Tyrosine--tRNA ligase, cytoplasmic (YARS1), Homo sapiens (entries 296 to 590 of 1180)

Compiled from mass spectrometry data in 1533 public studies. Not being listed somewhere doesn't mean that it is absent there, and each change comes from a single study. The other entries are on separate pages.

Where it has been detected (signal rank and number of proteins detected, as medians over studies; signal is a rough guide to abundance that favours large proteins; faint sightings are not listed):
cancer-associated fibroblasts; rank 520 of 6700 (2 studies, 170 to 870)
ECRF24 cells; rank 370 of 3300 (1 study)
prostate tumor orthograft (Homo sapiens with Mus musculus); rank 350 of 3000 (1 study)
TT cells; rank 580 of 8100 (1 study)
cerebral organoids; rank 470 of 5400 (9 studies, middle half 260 to 680)
MEG-01 cells; rank 550 of 7300 (2 studies, 420 to 680)
HSB-2 cells; rank 370 of 3300 (1 study)
SW48 cells; rank 380 of 3400 (1 study)
liver microtissues; rank 230 of 1300 (1 study)
CD4+ CAR-T cells; rank 460 of 5100 (1 study)
SUIT-2.028 cells; rank 270 of 1700 (1 study)
MFM223 and MDA-MB-231 cells; rank 540 of 6900 (1 study)
2102Ep cells; rank 370 of 3200 (1 study)
synovial membrane; rank 540 of 7000 (1 study)
U-87 MG cells; rank 470 of 5200 (4 studies, 150 to 740)
NCI-H1975 cells; rank 480 of 5500 (2 studies, 310 to 660)
92-1 cells; rank 360 of 2900 (1 study)
cholangiocytes; rank 570 of 7500 (1 study)
patient-derived glioblastoma cells; rank 420 of 4100 (1 study)
cartilage chondrocytes; rank 370 of 3100 (1 study)
SK-MEL-28 cells; rank 560 of 7000 (2 studies, 320 to 800)
MDA-MB-436 cells; rank 270 of 1600 (1 study)
liver sinusoidal endothelial cells; rank 550 of 6800 (1 study)
myoblasts (Homo sapiens with Zika virus); rank 380 of 3300 (1 study)
LUHMES cells; rank 460 of 4700 (2 studies, 450 to 470)
iPSC-derived retinal pigment epithelium; rank 580 of 7600 (1 study)
skin fibroblasts; rank 420 of 3900 (10 studies, middle half 320 to 470)
pancreatic cancer cells; rank 540 of 6300 (3 studies, 350 to 620)
hepatocyte-like cells; rank 390 of 3300 (1 study)
brain microvascular endothelial cells; rank 500 of 5300 (3 studies, 360 to 820)
SH-SY5Y cells; rank 570 of 7100 (16 studies, middle half 290 to 900)
dermal lymphatic endothelial cells; rank 460 of 4600 (1 study)
induced regulatory T cells; rank 400 of 3500 (1 study)
DU145 cells; rank 540 of 6200 (2 studies, 500 to 580)
RD cells; rank 600 of 7700 (2 studies, 560 to 640)
ChiPS4 cells; rank 430 of 3900 (1 study)
pancreatic β-like cell spheroids; rank 330 of 2400 (1 study)
intestinal epithelial cell monolayers; rank 510 of 5500 (1 study)
peripheral blood leukocytes; rank 440 of 4100 (1 study)
limbal epithelial stem cells; rank 440 of 4100 (1 study)
naive T cells; rank 510 of 5400 (1 study)
A549 cells (Homo sapiens with Influenza B virus); rank 510 of 5300 (1 study)
acute myeloid leukemia cells; rank 460 of 4300 (1 study)
HT-1080 cells; rank 500 of 5000 (5 studies, 170 to 790)
OMM2.3 cells; rank 400 of 3300 (1 study)
MOLM-13 cells; rank 490 of 4800 (4 studies, 230 to 670)
Panc-1 cells; rank 530 of 5600 (8 studies, middle half 370 to 800)
pancreas; rank 360 of 2600 (7 studies, 160 to 1800)
diffuse intrinsic pontine glioma cells; rank 360 of 2600 (1 study)
A1847 cells; rank 470 of 4400 (1 study)
H226 cells; rank 400 of 3100 (1 study)
bone marrow plasma cells; rank 500 of 4900 (2 studies, 240 to 760)
Hs 766T cells; rank 350 of 2400 (2 studies, 340 to 360)
SW1710 cells; rank 360 of 2500 (1 study)
AC16 cells; rank 580 of 6500 (2 studies, 450 to 700)
JHOC-5 cells; rank 600 of 6900 (2 studies, 540 to 650)
HFF-1 cells (Homo sapiens with Human betaherpesvirus 5); rank 510 of 5100 (1 study)
MDA-MB-231 cells; rank 460 of 4200 (39 studies, middle half 250 to 660)
A549 cells (Homo sapiens with Influenza A virus); rank 610 of 7100 (4 studies, 230 to 960)
memory T cells; rank 540 of 5500 (1 study)
CD8+ CAR-T cells; rank 580 of 6400 (1 study)
cultured breast cell line; rank 600 of 6900 (1 study)
hTERT RPE-1 cells; rank 610 of 7100 (3 studies, 210 to 750)
WPMY-1 cells; rank 400 of 3100 (1 study)
colorectal cancer organoids; rank 490 of 4600 (4 studies, 250 to 630)
RPTEC/TERT1 cells; rank 420 of 3300 (2 studies, 410 to 430)
H1688 cells; rank 340 of 2200 (1 study)
myoblasts; rank 380 of 2700 (2 studies)
451Lu cells; rank 460 of 4000 (1 study)
skin-derived mast cells; rank 470 of 4100 (1 study)
SQ20B cells; rank 420 of 3200 (1 study)
HT-29 cells; rank 630 of 7100 (6 studies, 210 to 1500)
SUIT-2 cells; rank 360 of 2300 (2 studies, 290 to 420)
SK-N-BE(2)-C cells; rank 510 of 4700 (1 study)
ACHN cells; rank 440 of 3400 (1 study)
AsPC-1 cells; rank 470 of 4000 (3 studies, 440 to 500)
LS174T cells; rank 510 of 4700 (2 studies, 330 to 690)
pancreatic duct-like organoids; rank 490 of 4200 (1 study)
NCI-H838 cells; rank 420 of 3100 (1 study)
NB1 cells; rank 690 of 8300 (2 studies, 310 to 1100)
patient-derived tumoroids; rank 610 of 6600 (1 study)
Calu-3 cells; rank 650 of 7400 (2 studies, 480 to 820)
pancreatic neuroendocrine neoplasm; rank 630 of 7000 (1 study)
OVSAHO cells; rank 540 of 5000 (1 study)
OSU-CLL cells; rank 220 of 840 (1 study)
SW1463 cells; rank 710 of 8600 (1 study)
CD8+ T cell clones; rank 410 of 2800 (1 study)
HBEC3-KT cells; rank 520 of 4600 (1 study)
OV81.2 cells; rank 650 of 7200 (1 study)
gingival fibroblasts (Homo sapiens with Human alphaherpesvirus 1); rank 550 of 5200 (1 study)
MCF10A cells; rank 450 of 3400 (11 studies, middle half 320 to 780)
hCMEC/D3 cells; rank 570 of 5500 (2 studies, 420 to 720)
HCT-15 cells; rank 590 of 5900 (2 studies, 530 to 650)
bone marrow mesenchymal stromal cells; rank 540 of 4800 (2 studies, 250 to 830)
aortic endothelial cells; rank 610 of 6100 (2 studies, 380 to 840)
olfactory neuroepithelial cells; rank 420 of 2900 (1 study)
pancreatic cancer cell lines; rank 460 of 3500 (1 study)
CD4+ T cells; rank 560 of 5200 (4 studies, 420 to 2100)
A375R cells; rank 580 of 5600 (1 study)
AML cells; rank 600 of 6000 (3 studies, 380 to 1800)
NCI-H23 cells; rank 570 of 5400 (2 studies, 370 to 780)
iPSC-derived cardiomyocyte differentiation culture; rank 510 of 4400 (1 study)
tumor; rank 620 of 6200 (1 study)
RPE1 cells; rank 430 of 3000 (5 studies, 300 to 720)
T47D cells; rank 510 of 4300 (8 studies, middle half 390 to 590)
MNT-1 cells; rank 600 of 5800 (2 studies, 410 to 780)
HUVEC; rank 610 of 6000 (7 studies, 160 to 1100)
A549 cells (Homo sapiens with Severe acute respiratory syndrome coronavirus 2); rank 500 of 4100 (4 studies, 380 to 970)
OMM2.5 cells; rank 460 of 3400 (1 study)
iPSC-derived midbrain progenitor cells; rank 640 of 6700 (1 study)
iPSC-derived cardioids; rank 540 of 4600 (1 study)
HPDE cells; rank 400 of 2500 (1 study)
astrocytes; rank 500 of 4000 (3 studies, 390 to 680)
hepatic stellate cells; rank 640 of 6400 (1 study)
C3A cells; rank 470 of 3400 (1 study)
HGEK-16 gingival keratinocytes (Homo sapiens with Aggregatibacter aphrophilus); rank 460 of 3300 (1 study)
MDA-MB-415 cells; rank 510 of 4000 (1 study)
MelJuSo cells; rank 570 of 5000 (2 studies, 230 to 910)
HepG2 cells; rank 620 of 6000 (20 studies, middle half 420 to 890)
HFE cells; rank 330 of 1700 (1 study)
SGBS preadipocytes; rank 410 of 2600 (1 study)
Huh1 cells; rank 620 of 5900 (2 studies, 460 to 780)
BT-20 cells; rank 630 of 6000 (2 studies, 600 to 670)
iPSC-derived podocytes; rank 480 of 3400 (1 study)
epithelial cells; rank 440 of 2900 (1 study)
MUTZ-3 cells; rank 530 of 4200 (1 study)
microglia; rank 700 of 7200 (1 study)
blood serum; rank 300 of 1300 (1 study)
imBMEP-A cells; rank 490 of 3500 (1 study)
brain endothelial cells; rank 770 of 8500 (1 study)
DKFZ-BT66 cells; rank 630 of 5700 (1 study)
pancreatic islets; rank 580 of 4700 (3 studies, 190 to 1500)
HEK293T cells (Homo sapiens with Human immunodeficiency virus 2); rank 240 of 820 (1 study)
ARPE-19 cells; rank 680 of 6600 (2 studies, 510 to 860)
iPSC-derived dopaminergic neurons; rank 790 of 8800 (1 study)
IMR-90 cells; rank 730 of 7500 (1 study)
iPSC-derived endothelial cells; rank 700 of 6700 (1 study)
aortic smooth muscle cells; rank 620 of 5300 (1 study)
astrocytes (Homo sapiens with Severe acute respiratory syndrome coronavirus 2); rank 640 of 5600 (1 study)
dental pulp stem cells; rank 570 of 4400 (1 study)
retinal pigment epithelium; rank 730 of 7100 (1 study)
bronchial epithelial cells (Homo sapiens with Severe acute respiratory syndrome-related coronavirus); rank 640 of 5400 (1 study)
CHME3 cells; rank 530 of 3800 (1 study)
organotypic epidermis; rank 710 of 6700 (1 study)
intrahepatic cholangiocarcinoma cell lines; rank 450 of 2700 (1 study)
22Rv1 cells; rank 620 of 5100 (9 studies, middle half 360 to 720)
SK-OV-3 cells; rank 510 of 3400 (6 studies, 170 to 1100)
neural stem cells; rank 800 of 8400 (2 studies, 710 to 890)
telencephalic organoids; rank 670 of 5900 (1 study)
umbilical cord blood; rank 410 of 2200 (1 study)
WM-266-4 cells; rank 440 of 2500 (1 study)
iPSC-derived astrocytes; rank 720 of 6800 (4 studies, 600 to 1400)
RCC4 cells; rank 700 of 6300 (1 study)
BT12 cells; rank 430 of 2400 (1 study)
cardiac fibroblasts; rank 500 of 3200 (2 studies, 480 to 520)
glioblastoma stem cells; rank 510 of 3400 (1 study)
PC-3 cells; rank 670 of 5800 (10 studies, middle half 460 to 960)
HaCaT cells; rank 500 of 3200 (8 studies, middle half 320 to 600)
HepAD38 cells; rank 590 of 4400 (1 study)
peripheral blood leukemia cells; rank 670 of 5600 (3 studies, 640 to 1100)
foreskin fibroblasts; rank 490 of 3000 (3 studies, 180 to 700)
PANC-1 and stellate cell co-culture; rank 420 of 2200 (1 study)
HGEK-16 gingival keratinocytes; rank 500 of 3100 (1 study)
UMRC-2 cells; rank 440 of 2400 (1 study)
brown adipocytes; rank 500 of 3100 (1 study)
dorsolateral prefrontal cortex; rank 480 of 2800 (1 study)
thymus; rank 500 of 3100 (1 study)
D283 Med cells; rank 890 of 9600 (1 study)
VL-17A cells; rank 710 of 6100 (1 study)
HGEK-16 gingival keratinocytes (Homo sapiens with Aggregatibacter actinomycetemcomitans); rank 520 of 3300 (1 study)
neural progenitor cells; rank 570 of 4000 (6 studies, 550 to 860)
LX-2 cells; rank 780 of 7300 (2 studies, 470 to 1100)
3D bone model; rank 530 of 3300 (1 study)
NCI-H2030 cells; rank 690 of 5600 (2 studies, 630 to 750)
esophagus; rank 630 of 4600 (4 studies, 320 to 1300)
hematopoietic stem cells; rank 550 of 3500 (1 study)
iPSC-derived microglia; rank 640 of 4800 (4 studies, 140 to 1200)
HGEK-16 gingival keratinocytes (Homo sapiens with Aggregatibacter aphrophilus with Aggregatibacter actinomycetemcomitans); rank 540 of 3300 (1 study)
bone marrow mesenchymal stem cells; rank 590 of 4000 (3 studies, 210 to 710)
Ishikawa cells; rank 680 of 5400 (2 studies, 220 to 1100)
testis; rank 580 of 3900 (2 studies, 130 to 1000)
skeletal muscle myotubes; rank 550 of 3400 (2 studies, 230 to 860)
bronchial epithelial cells (Homo sapiens with Severe acute respiratory syndrome coronavirus 2); rank 690 of 5400 (1 study)
EA.hy926 cells; rank 840 of 7900 (2 studies, 810 to 860)
liver spheroids; rank 570 of 3700 (2 studies, 440 to 710)
Patu-T cells; rank 500 of 2800 (1 study)
JSQ-3 cells; rank 540 of 3300 (1 study)
Merkel cell carcinoma xenograft tumor (Homo sapiens with Mus musculus); rank 980 of 11000 (1 study)
SEM cells; rank 860 of 8100 (1 study)
HCC1937 cells; rank 610 of 4100 (1 study)
SK-MEL-2 cells; rank 770 of 6600 (1 study)
endothelial cells; rank 490 of 2700 (2 studies, 360 to 630)
skin mast cells; rank 520 of 2900 (1 study)
HD-MB03 cells; rank 630 of 4300 (2 studies, 360 to 900)
hippocampal graft (Homo sapiens with Mus musculus); rank 840 of 7600 (1 study)
MCF7 cells; rank 620 of 4200 (37 studies, middle half 440 to 850)
SK-N-SH cells (Homo sapiens with West Nile virus); rank 540 of 3200 (1 study)
urothelial tumoroids; rank 600 of 3800 (1 study)
proximal tubular epithelial cells; rank 770 of 6400 (1 study)
bone marrow leukemic blasts; rank 450 of 2200 (1 study)
BJ fibroblasts; rank 480 of 2500 (1 study)
SCC61 cells; rank 560 of 3300 (1 study)
IGROV1 cells; rank 700 of 5200 (1 study)
iPSC-derived macrophages; rank 660 of 4500 (4 studies, 460 to 1200)
T24 cells; rank 540 of 3000 (3 studies, 520 to 1100)
BeWo b30 cells; rank 620 of 4000 (1 study)
lung endothelial cells; rank 910 of 8500 (1 study)
granulosa cells; rank 620 of 4000 (4 studies, 410 to 880)
PNT1A cells; rank 720 of 5300 (1 study)
NIH:OVCAR-3 cells; rank 690 of 4900 (1 study)
bronchial epithelial cells; rank 600 of 3700 (3 studies, 540 to 1100)
fibroblasts (Homo sapiens with Human betaherpesvirus 5); rank 820 of 6900 (1 study)
SK-N-SH cells (Homo sapiens with Japanese encephalitis virus); rank 560 of 3200 (1 study)
143B cells; rank 670 of 4500 (1 study)
conventional CD4+ T cells; rank 540 of 3000 (1 study)
iPSC-derived cardiomyocytes; rank 680 of 4600 (8 studies, middle half 550 to 810)
CD34+ bone marrow cells; rank 640 of 4100 (1 study)
KURAMOCHI cells; rank 710 of 5100 (1 study)
RERF-LC-KJ cells; rank 570 of 3300 (1 study)
lung tumor; rank 680 of 4700 (5 studies, 520 to 1000)
liver endothelial cells; rank 920 of 8400 (1 study)
PC-3 and PC-3M cells; rank 510 of 2600 (1 study)
melanoma; rank 860 of 7300 (3 studies, 490 to 1900)
bone marrow mesenchymal progenitor cells; rank 590 of 3500 (1 study)
HFF-1 cells; rank 690 of 4700 (4 studies, 440 to 920)
monocytes (Homo sapiens with Zika virus); rank 540 of 2800 (1 study)
testicular peritubular cells; rank 510 of 2600 (2 studies, 420 to 610)
pancreatic ductal adenocarcinoma cells; rank 390 of 1400 (1 study)
synovial fibroblasts; rank 650 of 4100 (2 studies, 640 to 660)
nasal epithelium ALI culture; rank 670 of 4300 (1 study)
internal thoracic artery endothelial cells; rank 560 of 3000 (1 study)
metastatic tumor; rank 470 of 2100 (1 study)
astrocytes (Homo sapiens with Human immunodeficiency virus 1 with Severe acute respiratory syndrome coronavirus 2); rank 770 of 5600 (1 study)
neuroepithelial stem cells; rank 580 of 3200 (1 study)
breast cell lines; rank 500 of 2300 (1 study)
urothelial tumor cells; rank 630 of 3700 (1 study)
nasal epithelium ALI culture (Homo sapiens with Severe acute respiratory syndrome coronavirus 2); rank 690 of 4300 (1 study)
hESC-derived organoids; rank 880 of 7200 (1 study)
VCaP cells; rank 830 of 6300 (2 studies, 520 to 1100)
adipose tissue mast cells; rank 570 of 3000 (1 study)
pancreatic stellate cells; rank 540 of 2600 (2 studies, 450 to 630)
cerebral cortex; rank 780 of 5500 (5 studies, 450 to 1600)
blood outgrowth endothelial cells; rank 960 of 8300 (1 study)
substantia nigra; rank 600 of 3200 (4 studies, 370 to 770)
HCC38 cells; rank 330 of 960 (1 study)
CD8+ T cells; rank 510 of 2400 (4 studies, 480 to 850)
podocytes; rank 540 of 2700 (2 studies, 350 to 740)
ES-2 cells; rank 740 of 4800 (1 study)
keratinocytes; rank 680 of 4100 (6 studies, 340 to 840)
HPAF-II cells; rank 550 of 2700 (3 studies, 340 to 720)
neural stem cell spheroids; rank 550 of 2600 (1 study)
epidermis of skin equivalent; rank 640 of 3700 (1 study)
OVCAR-8 cells; rank 830 of 6000 (3 studies, 280 to 1000)
glioblastoma tumor; rank 600 of 3100 (1 study)
hTERT-BJ-5ta fibroblasts; rank 520 of 2300 (1 study)
oral squamous cell carcinoma; rank 730 of 4600 (1 study)
CD3+ T cells; rank 600 of 3100 (1 study)
cytotrophoblast progenitor cells; rank 590 of 2900 (1 study)
kidney endothelial cells; rank 1000 of 8500 (1 study)
femoral artery; rank 660 of 3600 (1 study)
double-positive cells; rank 830 of 5800 (1 study)
786-O cells; rank 440 of 1600 (3 studies, 240 to 560)
CFPAC-1 cells; rank 520 of 2200 (2 studies, 500 to 540)
umbilical vein endothelial cells; rank 710 of 4100 (6 studies, 200 to 1100)
prostate cancer cells; rank 940 of 7100 (3 studies, 450 to 1400)
hepatocyte spheroids; rank 630 of 3200 (3 studies, 600 to 740)
intestinal organoid monolayers (Homo sapiens with microbial community); rank 890 of 6300 (1 study)
SF188 cells; rank 590 of 2800 (1 study)
monocytes; rank 610 of 2900 (4 studies, 410 to 700)
mature monocyte-derived dendritic cells; rank 700 of 3800 (1 study)
SCaBER cells; rank 830 of 5400 (1 study)
stem cell-derived islets; rank 780 of 4700 (1 study)
glioblastoma; rank 650 of 3200 (7 studies, 120 to 1500)
endothelial colony forming cells; rank 1000 of 8300 (1 study)
iPSC-derived midbrain dopaminergic neurons; rank 950 of 6800 (2 studies, 740 to 1200)
sperm; rank 660 of 3300 (8 studies, middle half 500 to 890)
HMEC-1 cells; rank 670 of 3300 (1 study)
Caki-2 cells; rank 660 of 3300 (1 study)
retina; rank 740 of 4100 (2 studies, 500 to 980)
cardiac endothelial cells; rank 1100 of 8400 (1 study)
mature monocyte-derived dendritic cells (Homo sapiens with human herpesvirus 2); rank 730 of 3800 (1 study)
hepatic progenitor cells; rank 690 of 3400 (1 study)
lung adenocarcinoma cells; rank 1000 of 7100 (2 studies, 430 to 1600)
QH cells; rank 710 of 3500 (1 study)
trophectoderm stem cells; rank 650 of 3000 (1 study)
HFF-1 cells (Homo sapiens with Monkeypox virus); rank 660 of 3000 (1 study)
SU.86.86 cells; rank 1100 of 7900 (1 study)
Caco-2 cells; rank 810 of 4500 (7 studies, 340 to 1400)
SU-DIPGXIII cells; rank 620 of 2600 (1 study)
ovarian tumor; rank 1000 of 7300 (3 studies, 870 to 1400)
SK-MEL-239 cells; rank 830 of 4700 (1 study)
CaOV3 cells; rank 860 of 5000 (1 study)
PL45 cells; rank 610 of 2500 (1 study)
BE(2)-C cells; rank 900 of 5400 (2 studies, 860 to 950)
regulatory T cells; rank 680 of 3100 (1 study)